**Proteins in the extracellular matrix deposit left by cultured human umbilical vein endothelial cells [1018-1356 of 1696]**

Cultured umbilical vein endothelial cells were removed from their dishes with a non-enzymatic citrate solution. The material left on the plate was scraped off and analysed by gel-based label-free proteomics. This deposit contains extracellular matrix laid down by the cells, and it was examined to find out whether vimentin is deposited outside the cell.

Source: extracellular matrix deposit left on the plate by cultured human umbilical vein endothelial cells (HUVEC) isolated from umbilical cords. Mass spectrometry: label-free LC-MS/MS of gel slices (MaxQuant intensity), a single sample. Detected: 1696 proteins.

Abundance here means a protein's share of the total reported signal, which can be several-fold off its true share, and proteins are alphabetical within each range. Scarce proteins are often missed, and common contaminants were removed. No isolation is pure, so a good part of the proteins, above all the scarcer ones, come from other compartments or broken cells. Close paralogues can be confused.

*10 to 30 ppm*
ABCF1 ATP-binding cassette sub-family F member 1 — annotated in: cytoplasm and nucleus
ACAD9 Complex I assembly factor ACAD9, mitochondrial — annotated in: mitochondrion
ACADSB Short/branched chain specific acyl-CoA dehydrogenase, mitochondrial — annotated in: mitochondrion
ACO1 Cytoplasmic aconitate hydratase — annotated in: cytoplasm and cytosol
ACTR1B Beta-centractin — annotated in: cytoplasm and cytoskeleton
ADAMTS4 A disintegrin and metalloproteinase with thrombospondin motifs 4 — annotated in: secreted and extracellular space
ADAMTSL1 ADAMTS-like protein 1 — annotated in: secreted and extracellular space
ADH5 Alcohol dehydrogenase class-3 — annotated in: cytoplasm
AGPS Alkyldihydroxyacetonephosphate synthase, peroxisomal — annotated in: peroxisome
AIMP1 Aminoacyl tRNA synthase complex-interacting multifunctional protein 1 — annotated in: nucleus and cytoplasm
AIMP2 Aminoacyl tRNA synthase complex-interacting multifunctional protein 2 — annotated in: cytoplasm and cytosol
ALDH9A1 4-trimethylaminobutyraldehyde dehydrogenase — annotated in: cytoplasm and cytosol
AMOT Angiomotin — annotated in: cell junction and tight junction
ANO6 Anoctamin-6 — annotated in: cell membrane
ANP32B Acidic leucine-rich nuclear phosphoprotein 32 family member B — annotated in: nucleus and cytoplasm
AP1M1 AP-1 complex subunit mu-1 — annotated in: Golgi and cytoplasmic vesicle
AP2A1 AP-2 complex subunit alpha-1 — annotated in: cell membrane and membrane
API5 Apoptosis inhibitor 5 — annotated in: nucleus and cytoplasm
APOD Apolipoprotein D — annotated in: secreted
APOL2 Apolipoprotein L2 — annotated in: cytoplasm
ARHGDIB Rho GDP-dissociation inhibitor 2 — annotated in: cytoplasm and cytosol
ARL1 ADP-ribosylation factor-like protein 1 — annotated in: Golgi and membrane
ART4 Ecto-ADP-ribosyltransferase 4 — annotated in: cell membrane
ATP2B1 Plasma membrane calcium-transporting ATPase 1 — annotated in: cell membrane and basolateral cell membrane
ATP2C1 Calcium-transporting ATPase type 2C member 1 — annotated in: Golgi
ATP5F1D ATP synthase F(1) complex subunit delta, mitochondrial — annotated in: mitochondrion
ATP5MG ATP synthase F(0) complex subunit g, mitochondrial — annotated in: mitochondrion
ATP5PB ATP synthase peripheral stalk subunit b, mitochondrial — annotated in: mitochondrion
ATP5PD ATP synthase peripheral stalk subunit d, mitochondrial — annotated in: mitochondrion
ATP6AP1 V-type proton ATPase subunit S1 — annotated in: endoplasmic reticulum and cytoplasmic vesicle
B4GALT5 Beta-1,4-galactosyltransferase 5 — annotated in: Golgi
BAZ1A Bromodomain adjacent to zinc finger domain protein 1A — annotated in: nucleus
BCAR1 Breast cancer anti-estrogen resistance protein 1 — annotated in: cell junction and focal adhesion
BCS1L Mitochondrial chaperone BCS1 — annotated in: mitochondrion
BLVRB Flavin reductase (NADPH) — annotated in: cytoplasm
BMX Cytoplasmic tyrosine-protein kinase BMX — annotated in: cytoplasm
C1QBP Complement component 1 Q subcomponent-binding protein, mitochondrial — annotated in: mitochondrion and nucleus
C1S Complement C1s subcomponent — annotated in: secreted and cell surface
C4A Complement C4-A — annotated in: secreted and synapse
CACNA2D1 Voltage-dependent calcium channel subunit alpha-2/delta-1 — annotated in: membrane and cell membrane
CACYBP Calcyclin-binding protein — annotated in: nucleus and cytoplasm
CARS1 Cysteine--tRNA ligase, cytoplasmic — annotated in: cytoplasm
CCDC6 Coiled-coil domain-containing protein 6 — annotated in: cytoplasm and cytoskeleton
CDC42BPB Serine/threonine-protein kinase MRCK beta — annotated in: cytoplasm and cell membrane
CDIPT CDP-diacylglycerol--inositol 3-phosphatidyltransferase — annotated in: endoplasmic reticulum and cell membrane
CHMP6 Charged multivesicular body protein 6 — annotated in: endomembrane system and endosome membrane
CHPF2 Chondroitin sulfate glucuronyltransferase — annotated in: Golgi
CKAP5 Cytoskeleton-associated protein 5 — annotated in: cytoplasm and cytoskeleton
CMPK1 UMP-CMP kinase — annotated in: nucleus and cytoplasm
CNDP2 Cytosolic non-specific dipeptidase — annotated in: cytoplasm
COL6A1 Collagen alpha-1(VI) chain — annotated in: secreted and extracellular space
COLGALT1 Procollagen galactosyltransferase 1 — annotated in: endoplasmic reticulum
COPE Coatomer subunit epsilon — annotated in: cytoplasm and Golgi
COPZ1 Coatomer subunit zeta-1 — annotated in: cytoplasm and Golgi
COX4I1 Cytochrome c oxidase subunit 4 isoform 1, mitochondrial — annotated in: mitochondrion
CPE Carboxypeptidase E — annotated in: cytoplasmic vesicle and secretory vesicle
CPN1 Carboxypeptidase N catalytic chain — annotated in: secreted and extracellular space
CPNE1 Copine-1 — annotated in: nucleus and cytoplasm
CPNE3 Copine-3 — annotated in: nucleus and cytoplasm
CPPED1 Serine/threonine-protein phosphatase CPPED1 — annotated in: cytoplasm
CRISPLD1 Cysteine-rich secretory protein LCCL domain-containing 1 — annotated in: secreted
CRYZ Quinone oxidoreductase — annotated in: cytoplasm
CSNK2A2 Casein kinase II subunit alpha' — annotated in: nucleus and cytoplasm
CSRP2 Cysteine and glycine-rich protein 2 — annotated in: nucleus
CTSD Cathepsin D — annotated in: lysosome and melanosome
CTTN Src substrate cortactin — annotated in: cytoplasm and cytoskeleton
CUL4B Cullin-4B — annotated in: cytoplasm and nucleus
CYC1 Cytochrome c1, heme protein, mitochondrial — annotated in: mitochondrion
CYFIP1 Cytoplasmic FMR1-interacting protein 1 — annotated in: cytoplasm and perinuclear region
DCTN2 Dynactin subunit 2 — annotated in: cytoplasm and cytoskeleton
DCTN3 Dynactin subunit 3 — annotated in: cytoplasm and cytoskeleton
DCUN1D3 DCN1-like protein 3 — annotated in: cell membrane and cytoplasm
DDRGK1 DDRGK domain-containing protein 1 — annotated in: endoplasmic reticulum
DDX21 Nucleolar RNA helicase 2 — annotated in: nucleus and nucleolus
DDX39A ATP-dependent RNA helicase DDX39A — annotated in: nucleus and cytoplasm
DDX6 Probable ATP-dependent RNA helicase DDX6 — annotated in: cytoplasm and p-body
DECR1 2,4-dienoyl-CoA reductase [(3E)-enoyl-CoA-producing], mitochondrial — annotated in: mitochondrion
DHX36 ATP-dependent DNA/RNA helicase DHX36 — annotated in: nucleus and cytoplasm
DIP2B Disco-interacting protein 2 homolog B — annotated in: cell projection and dendrite
DLG1 Disks large homolog 1 — annotated in: cell membrane and basolateral cell membrane
DNAJB6 DnaJ homolog subfamily B member 6 — annotated in: cytoplasm and perinuclear region
DNAJC13 DnaJ homolog subfamily C member 13 — annotated in: early endosome and early endosome membrane
DNAJC3 DnaJ homolog subfamily C member 3 — annotated in: endoplasmic reticulum
DNAJC7 DnaJ homolog subfamily C member 7 — annotated in: cytoplasm and nucleus
DNM1L Dynamin-1-like protein — annotated in: cytoplasm and cytosol
DPM1 Dolichol-phosphate mannosyltransferase subunit 1 — annotated in: endoplasmic reticulum
DPP3 Dipeptidyl peptidase 3 — annotated in: cytoplasm and cytosol
DTD1 D-aminoacyl-tRNA deacylase 1 — annotated in: nucleus and cytoplasm
EBP 3-beta-hydroxysteroid-Delta(8),Delta(7)-isomerase — annotated in: endoplasmic reticulum and nucleus
EFHD2 EF-hand domain-containing protein D2 — annotated in: membrane raft
EIF3C/EIF3CL Eukaryotic translation initiation factor 3 subunit C — annotated in: cytoplasm
EIF3G Eukaryotic translation initiation factor 3 subunit G — annotated in: cytoplasm and nucleus
EIF3M Eukaryotic translation initiation factor 3 subunit M — annotated in: cytoplasm
EIF4G2 Eukaryotic translation initiation factor 4 gamma 2
EVA1B Protein eva-1 homolog B — annotated in: membrane
EXOC5 Exocyst complex component 5 — annotated in: cytoplasm and midbody
FAM120A Constitutive coactivator of PPAR-gamma-like protein 1 — annotated in: cytoplasm and cell membrane
FAM3C Protein FAM3C — annotated in: secreted and cytoplasmic vesicle
FAS Tumor necrosis factor receptor superfamily member 6 — annotated in: cell membrane and membrane raft
FBL rRNA 2'-O-methyltransferase fibrillarin — annotated in: nucleus and nucleolus
FDXR NADPH:adrenodoxin oxidoreductase, mitochondrial — annotated in: mitochondrion
FLII Protein flightless-1 homolog — annotated in: nucleus and cytoplasm
FMNL2 Formin-like protein 2 — annotated in: cytoplasm
FNDC3B Fibronectin type III domain-containing protein 3B — annotated in: membrane
GALK1 Galactokinase
GCLM Glutamate--cysteine ligase regulatory subunit
GGCT Gamma-glutamylcyclotransferase
GGH Gamma-glutamyl hydrolase — annotated in: secreted and extracellular space
GIT2 ARF GTPase-activating protein GIT2
GLO1 Lactoylglutathione lyase
GMPPB Mannose-1-phosphate guanylyltransferase catalytic subunit beta — annotated in: cytoplasm
GNB4 Guanine nucleotide-binding protein subunit beta-4
GOLGA3 Golgin subfamily A member 3 — annotated in: cytoplasm and Golgi
GOLIM4 Golgi integral membrane protein 4 — annotated in: Golgi and endosome membrane
GPS1 COP9 signalosome complex subunit 1 — annotated in: cytoplasm and nucleus
GSTM3 Glutathione S-transferase Mu 3 — annotated in: cytoplasm
GSTO1 Glutathione S-transferase omega-1 — annotated in: cytoplasm and cytosol
HMGB1/HMGB1P1 High mobility group protein B1 — annotated in: nucleus and chromosome
HMGCS1 Hydroxymethylglutaryl-CoA synthase, cytoplasmic — annotated in: cytoplasm
HNRNPA0 Heterogeneous nuclear ribonucleoprotein A0 — annotated in: nucleus
HSPE1 10 kDa heat shock protein, mitochondrial — annotated in: mitochondrion
IARS2 Isoleucine--tRNA ligase, mitochondrial — annotated in: mitochondrion
IDH1 Isocitrate dehydrogenase [NADP] cytoplasmic — annotated in: cytoplasm and cytosol
IDH3A Isocitrate dehydrogenase [NAD] subunit alpha, mitochondrial — annotated in: mitochondrion
IDH3B Isocitrate dehydrogenase [NAD] subunit beta, mitochondrial — annotated in: mitochondrion
IDI1 Isopentenyl-diphosphate Delta-isomerase 1 — annotated in: peroxisome
IFITM3/IFITM1/IFITM2 Interferon-induced transmembrane protein 3 — annotated in: cell membrane and late endosome membrane
IGF2BP2 Insulin-like growth factor 2 mRNA-binding protein 2 — annotated in: nucleus and cytoplasm
IGFBP5 Insulin-like growth factor-binding protein 5 — annotated in: secreted and cytoplasm
IMPDH2 Inosine-5'-monophosphate dehydrogenase 2 — annotated in: cytoplasm and nucleus
IRAK2 Interleukin-1 receptor-associated kinase-like 2
ITGA6 Integrin alpha-6 — annotated in: cell membrane
KARS1 Lysine--tRNA ligase — annotated in: cytoplasm and cytosol
KCTD12 BTB/POZ domain-containing protein KCTD12 — annotated in: presynaptic cell membrane and postsynaptic cell membrane
KHDRBS1 KH domain-containing, RNA-binding, signal transduction-associated protein 1 — annotated in: nucleus and cytoplasm
KIFBP KIF-binding protein — annotated in: cytoplasm and cytoskeleton
KPNA6/KPNA5 Importin subunit alpha-7
LEMD2 LEM domain-containing protein 2 — annotated in: nucleus and cytoplasm
LETM1 Mitochondrial proton/calcium exchanger protein — annotated in: mitochondrion
LGALS3 Galectin-3 — annotated in: cytoplasm and nucleus
LIMA1 LIM domain and actin-binding protein 1 — annotated in: cytoplasm and cell junction
LPCAT1 Lysophosphatidylcholine acyltransferase 1 — annotated in: endoplasmic reticulum and Golgi
LSS Lanosterol synthase — annotated in: endoplasmic reticulum
LTBP3 Latent-transforming growth factor beta-binding protein 3 — annotated in: secreted and extracellular space
LTBP4 Latent-transforming growth factor beta-binding protein 4 — annotated in: secreted and extracellular space
LUC7L2/FMC1 Putative RNA-binding protein Luc7-like 2 — annotated in: nucleus and nucleoplasm
LYPLAL1 Lysophospholipase-like protein 1 — annotated in: cytoplasm and cytosol
MAGED2 Melanoma-associated antigen D2
MAGOHB Protein mago nashi homolog 2 — annotated in: nucleus
MANF Mesencephalic astrocyte-derived neurotrophic factor — annotated in: secreted and endoplasmic reticulum
MAP2K1 Dual specificity mitogen-activated protein kinase kinase 1 — annotated in: cytoplasm and cytoskeleton
MAPK3 Mitogen-activated protein kinase 3 — annotated in: cytoplasm and nucleus
MARCKS Myristoylated alanine-rich C-kinase substrate — annotated in: cell membrane and cytoplasm
MAT2B Methionine adenosyltransferase 2 subunit beta
MCM6 DNA replication licensing factor MCM6 — annotated in: nucleus and chromosome
MEST Mesoderm-specific transcript homolog protein — annotated in: endoplasmic reticulum
METAP1 Methionine aminopeptidase 1 — annotated in: cytoplasm
MGST1 Microsomal glutathione S-transferase 1 — annotated in: endoplasmic reticulum and mitochondrion
MRPL1 Large ribosomal subunit protein uL1m — annotated in: mitochondrion
MRPL19 Large ribosomal subunit protein bL19m — annotated in: mitochondrion
MRPL24 Large ribosomal subunit protein uL24m — annotated in: mitochondrion
MRPS15 Small ribosomal subunit protein uS15m — annotated in: mitochondrion
MTCH1 Mitochondrial carrier homolog 1 — annotated in: mitochondrion
MTDH Protein LYRIC — annotated in: endoplasmic reticulum and nucleus
MYL1/MYL3 Myosin light chain 1/3, skeletal muscle isoform
MYO1E Unconventional myosin-Ie — annotated in: cytoplasm and cytoskeleton
MYO6 Unconventional myosin-VI — annotated in: Golgi and nucleus
NANS N-acetylneuraminate-9-phosphate synthase
NAP1L4 Nucleosome assembly protein 1-like 4 — annotated in: nucleus and cytoplasm
NDUFA13 NADH dehydrogenase [ubiquinone] 1 alpha subcomplex subunit 13 — annotated in: mitochondrion and nucleus
NDUFA6 NADH dehydrogenase [ubiquinone] 1 alpha subcomplex subunit 6 — annotated in: mitochondrion
NDUFS3 NADH dehydrogenase [ubiquinone] iron-sulfur protein 3, mitochondrial — annotated in: mitochondrion
NEGR1 Neuronal growth regulator 1 — annotated in: cell membrane
NEK7 Serine/threonine-protein kinase Nek7 — annotated in: nucleus and cytoplasm
NFKB2 Nuclear factor NF-kappa-B p100 subunit — annotated in: nucleus and cytoplasm
NIPSNAP2 Protein NipSnap homolog 2 — annotated in: mitochondrion
NLN Neurolysin, mitochondrial — annotated in: mitochondrion and cytoplasm
NOP56 Nucleolar protein 56 — annotated in: nucleus and nucleolus
NOP58 Nucleolar protein 58 — annotated in: nucleus and nucleolus
NPEPPS Puromycin-sensitive aminopeptidase — annotated in: cytoplasm and cytosol
NPLOC4 Nuclear protein localization protein 4 homolog — annotated in: cytoplasm and cytosol
NPTN Neuroplastin — annotated in: cell membrane and postsynaptic density
NRCAM Neuronal cell adhesion molecule — annotated in: cell membrane and cell projection
OPA1 Dynamin-like GTPase OPA1, mitochondrial — annotated in: mitochondrion
OXSR1 Serine/threonine-protein kinase OSR1 — annotated in: cytoplasm
PABPN1/BCL2L2 Polyadenylate-binding protein 2 — annotated in: nucleus and cytoplasm
PALLD Palladin — annotated in: cytoplasm and cytoskeleton
PARVB Beta-parvin — annotated in: cell junction and focal adhesion
PCYOX1 Prenylcysteine oxidase 1 — annotated in: lysosome
PDE4DIP Myomegalin — annotated in: Golgi and cytoplasm
PDIA5 Protein disulfide-isomerase A5 — annotated in: endoplasmic reticulum
PEAR1 Platelet endothelial aggregation receptor 1 — annotated in: cell membrane and cell projection
PEX3 Peroxisomal biogenesis factor 3 — annotated in: peroxisome
PF4 Platelet factor 4 — annotated in: secreted
PGAM5 Serine/threonine-protein phosphatase PGAM5, mitochondrial — annotated in: mitochondrion
PGLS 6-phosphogluconolactonase — annotated in: cytoplasm
PGM2 Phosphopentomutase — annotated in: cytoplasm and cytosol
PGM3 Phosphoacetylglucosamine mutase
PGRMC1 Membrane-associated progesterone receptor component 1 — annotated in: microsome membrane and smooth endoplasmic reticulum membrane
PHGDH D-3-phosphoglycerate dehydrogenase
PI4KA Phosphatidylinositol 4-kinase alpha — annotated in: cytoplasm and cell membrane
PIBF1 Progesterone-induced-blocking factor 1 — annotated in: cytoplasm and cytoskeleton
PIGS GPI-anchor transamidase component PIGS — annotated in: endoplasmic reticulum
PIR Pirin — annotated in: nucleus and cytoplasm
PITPNB Phosphatidylinositol transfer protein beta isoform — annotated in: Golgi and endoplasmic reticulum
PLOD3 Multifunctional procollagen lysine hydroxylase and glycosyltransferase LH3 — annotated in: rough endoplasmic reticulum and endoplasmic reticulum
PLRG1 Pleiotropic regulator 1 — annotated in: nucleus
PLSCR1 Phospholipid scramblase 1 — annotated in: cell membrane and nucleus
PMM2 Phosphomannomutase 2 — annotated in: cytoplasm
PODXL Podocalyxin — annotated in: apical cell membrane and cell projection
POR NADPH--cytochrome P450 reductase — annotated in: endoplasmic reticulum
PPFIBP1 Liprin-beta-1 — annotated in: cytoplasm and cell cortex
PRDX4 Peroxiredoxin-4 — annotated in: cytoplasm and endoplasmic reticulum
PRKAA1 5'-AMP-activated protein kinase catalytic subunit alpha-1 — annotated in: cytoplasm and nucleus
PRKACA cAMP-dependent protein kinase catalytic subunit alpha — annotated in: cytoplasm and cell membrane
PRKAR2A cAMP-dependent protein kinase type II-alpha regulatory subunit — annotated in: cytoplasm and cell membrane
PRKCA Protein kinase C alpha type — annotated in: cytoplasm and cell membrane
PRKRA Interferon-inducible double-stranded RNA-dependent protein kinase activator A — annotated in: cytoplasm and perinuclear region
PRMT1 Protein arginine N-methyltransferase 1 — annotated in: nucleus and nucleoplasm
PRMT5 Protein arginine N-methyltransferase 5 — annotated in: cytoplasm and nucleus
PROS1 Vitamin K-dependent protein S — annotated in: secreted
PSAT1 Phosphoserine aminotransferase
PSMA1 Proteasome subunit alpha type-1 — annotated in: cytoplasm and nucleus
PSMA2 Proteasome subunit alpha type-2 — annotated in: cytoplasm and nucleus
PSMB2 Proteasome subunit beta type-2 — annotated in: cytoplasm and nucleus
PSMB3 Proteasome subunit beta type-3 — annotated in: cytoplasm and nucleus
PSMD5 26S proteasome non-ATPase regulatory subunit 5
PTGS2 Prostaglandin G/H synthase 2 — annotated in: microsome membrane and endoplasmic reticulum
PTK2 Focal adhesion kinase 1 — annotated in: cell junction and focal adhesion
PTPN1 Tyrosine-protein phosphatase non-receptor type 1 — annotated in: endoplasmic reticulum
PTRH2 Peptidyl-tRNA hydrolase 2, mitochondrial — annotated in: mitochondrion
RAB35 Ras-related protein Rab-35 — annotated in: cell membrane and membrane
RAB4A Ras-related protein Rab-4A — annotated in: membrane and cytoplasm
RAB6B Ras-related protein Rab-6B — annotated in: Golgi and endoplasmic reticulum
RAB9A Ras-related protein Rab-9A — annotated in: cell membrane and endoplasmic reticulum
RABGGTB Geranylgeranyl transferase type-2 subunit beta
RANBP1 Ran-specific GTPase-activating protein
RAP1A Ras-related protein Rap-1A — annotated in: cell membrane and cytoplasm
RASA3 Ras GTPase-activating protein 3 — annotated in: cell membrane
RBBP4 Histone-binding protein RBBP4 — annotated in: nucleus and chromosome
RBBP7 Histone-binding protein RBBP7 — annotated in: nucleus
RBM4/RBM4B RNA-binding protein 4 — annotated in: nucleus and nucleolus
RDH11 Retinol dehydrogenase 11 — annotated in: endoplasmic reticulum
REXO2 Oligoribonuclease, mitochondrial — annotated in: mitochondrion and cytoplasm
RFLNA Refilin-A — annotated in: cytoplasm and cytoskeleton
RMDN3 Regulator of microtubule dynamics protein 3 — annotated in: mitochondrion and cytoplasm
ROR1/ROR2 Inactive tyrosine-protein kinase transmembrane receptor ROR1 — annotated in: membrane and cell projection
RPL21 Large ribosomal subunit protein eL21 — annotated in: cytoplasm and cytosol
RPL28 Large ribosomal subunit protein eL28 — annotated in: cytoplasm
RPL32 Large ribosomal subunit protein eL32 — annotated in: cytoplasm
RPL37A Large ribosomal subunit protein eL43 — annotated in: cytoplasm
RPS23 Small ribosomal subunit protein uS12 — annotated in: cytoplasm and cytosol
RPS28 Small ribosomal subunit protein eS28 — annotated in: cytoplasm and cytosol
RPS6KB1 Ribosomal protein S6 kinase beta-1 — annotated in: synapse and synaptosome
RTN3 Reticulon-3 — annotated in: endoplasmic reticulum and Golgi
RTRAF RNA transcription, translation and transport factor protein — annotated in: nucleus and cytoplasm
S100A10 Protein S100-A10
SBDS Ribosome maturation protein SBDS — annotated in: cytoplasm and nucleus
SCAMP1 Secretory carrier-associated membrane protein 1 — annotated in: Golgi and recycling endosome membrane
SCARF1 Scavenger receptor class F member 1 — annotated in: membrane
SCFD1 Sec1 family domain-containing protein 1 — annotated in: cytoplasm and endoplasmic reticulum
SDCBP Syntenin-1 — annotated in: cell junction and focal adhesion
SEC24C Protein transport protein Sec24C — annotated in: cytoplasmic vesicle and copii-coated vesicle membrane
SELENOS Selenoprotein S — annotated in: endoplasmic reticulum and cytoplasm
SEMA3C Semaphorin-3C — annotated in: secreted
SEMA3D Semaphorin-3D — annotated in: secreted
SERPINB8 Serpin B8 — annotated in: cytoplasm
SERPINF1 Pigment epithelium-derived factor — annotated in: secreted and melanosome
SET Protein SET — annotated in: cytoplasm and cytosol
SH3BP4 SH3 domain-binding protein 4 — annotated in: membrane and clathrin-coated pit
SH3GLB1 Endophilin-B1 — annotated in: cytoplasm and Golgi
SLC25A11 Mitochondrial 2-oxoglutarate/malate carrier protein — annotated in: mitochondrion
SLC25A24 Mitochondrial adenyl nucleotide antiporter SLC25A24 — annotated in: mitochondrion
SLC29A1 Equilibrative nucleoside transporter 1 — annotated in: basolateral cell membrane and apical cell membrane
SLC39A10 Zinc transporter ZIP10 — annotated in: cell membrane and apical cell membrane
SMC2 Structural maintenance of chromosomes protein 2 — annotated in: nucleus and cytoplasm
SNCA Alpha-synuclein — annotated in: cytoplasm and membrane
SNRNP200 U5 small nuclear ribonucleoprotein 200 kDa helicase — annotated in: nucleus
SNRNP40 U5 small nuclear ribonucleoprotein 40 kDa protein — annotated in: nucleus
SON Protein SON — annotated in: nucleus
SPP2 Secreted phosphoprotein 24 — annotated in: secreted
SPTLC2 Serine palmitoyltransferase 2 — annotated in: endoplasmic reticulum
SRGAP2 SLIT-ROBO Rho GTPase-activating protein 2 — annotated in: cell membrane and cell projection
SRGN Serglycin — annotated in: cytoplasmic granule and cytolytic granule
SRI Sorcin — annotated in: cytoplasm and sarcoplasmic reticulum membrane
SRM Spermidine synthase
SRRM2 Serine/arginine repetitive matrix protein 2 — annotated in: nucleus
SSBP1 Single-stranded DNA-binding protein, mitochondrial — annotated in: mitochondrion
SSRP1 FACT complex subunit SSRP1 — annotated in: nucleus and nucleolus
STARD3NL STARD3 N-terminal-like protein — annotated in: late endosome membrane
STOML2 Stomatin-like protein 2, mitochondrial — annotated in: cell membrane and mitochondrion
STT3B Dolichyl-diphosphooligosaccharide--protein glycosyltransferase subunit STT3B — annotated in: endoplasmic reticulum
STX2 Syntaxin-2 — annotated in: membrane
STX8 Syntaxin-8 — annotated in: membrane
STXBP2 Syntaxin-binding protein 2
SUMO2 Small ubiquitin-related modifier 2 — annotated in: nucleus and pml body
SUN2 SUN domain-containing protein 2 — annotated in: nucleus and endosome membrane
SYNGR2 Synaptogyrin-2 — annotated in: cytoplasmic vesicle membrane and cytoplasmic vesicle
TBRG4 FAST kinase domain-containing protein 4 — annotated in: mitochondrion
TCIRG1 V-type proton ATPase 116 kDa subunit a 3 — annotated in: membrane
THBS3 Thrombospondin-3
TIE1 Tyrosine-protein kinase receptor Tie-1 — annotated in: cell membrane
TJP2 Tight junction protein 2 — annotated in: cell junction and adherens junction
TM9SF2 Transmembrane 9 superfamily member 2 — annotated in: endosome membrane and Golgi
TM9SF4 Transmembrane 9 superfamily member 4 — annotated in: membrane and Golgi
TMED3 Transmembrane emp24 domain-containing protein 3 — annotated in: endoplasmic reticulum and Golgi
TMEM126A Transmembrane protein 126A — annotated in: mitochondrion
TMEM165 Putative divalent cation/proton antiporter TMEM165 — annotated in: Golgi
TMEM65 Transmembrane protein 65 — annotated in: cell membrane and mitochondrion
TNFRSF10D Tumor necrosis factor receptor superfamily member 10D — annotated in: membrane
TNPO3 Transportin-3 — annotated in: nucleus and cytoplasm
TPD52L2 Tumor protein D54
TRIOBP TRIO and F-actin-binding protein — annotated in: nucleus and cytoplasm
TSFM Elongation factor Ts, mitochondrial — annotated in: mitochondrion
TSPAN14 Tetraspanin-14 — annotated in: cell membrane
TTC7B Tetratricopeptide repeat protein 7B — annotated in: cytoplasm and cytosol
TTLL12 Tubulin--tyrosine ligase-like protein 12 — annotated in: cytoplasm and midbody
TTYH3 Protein tweety homolog 3 — annotated in: cell membrane
TUBA4A Tubulin alpha-4A chain — annotated in: cytoplasm and cytoskeleton
TWF1 Twinfilin-1 — annotated in: cytoplasm and cytoskeleton
TWSG1 Twisted gastrulation protein homolog 1 — annotated in: secreted
TXNDC17 Thioredoxin domain-containing protein 17 — annotated in: cytoplasm
UACA Uveal autoantigen with coiled-coil domains and ankyrin repeats — annotated in: nucleus and cytoplasm
UBA2 SUMO-activating enzyme subunit 2 — annotated in: cytoplasm and nucleus
UBE2L3 Ubiquitin-conjugating enzyme E2 L3 — annotated in: nucleus and cytoplasm
UBTD1/UBTD2 Ubiquitin domain-containing protein 1
UCHL3 Ubiquitin carboxyl-terminal hydrolase isozyme L3 — annotated in: cytoplasm
ULBP2 UL16-binding protein 2 — annotated in: cell membrane and endoplasmic reticulum
UPF1 Regulator of nonsense transcripts 1 — annotated in: cytoplasm and p-body
VAMP8 Vesicle-associated membrane protein 8 — annotated in: lysosome and early endosome membrane
VMA21 Vacuolar ATPase assembly integral membrane protein VMA21 — annotated in: endoplasmic reticulum and cytoplasmic vesicle
VTI1B Vesicle transport through interaction with t-SNAREs homolog 1B — annotated in: early endosome membrane and late endosome membrane
WDFY1 WD repeat and FYVE domain-containing protein 1 — annotated in: early endosome
WLS Protein wntless homolog — annotated in: Golgi and cytoplasmic vesicle membrane
YIF1A Protein YIF1A — annotated in: endoplasmic reticulum and Golgi
ZW10 Centromere/kinetochore protein zw10 homolog — annotated in: cytoplasm and endoplasmic reticulum

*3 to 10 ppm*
CAPG Macrophage-capping protein — annotated in: nucleus and cytoplasm
CST6 Cystatin-M — annotated in: secreted
YIF1B Protein YIF1B — annotated in: endoplasmic reticulum and Golgi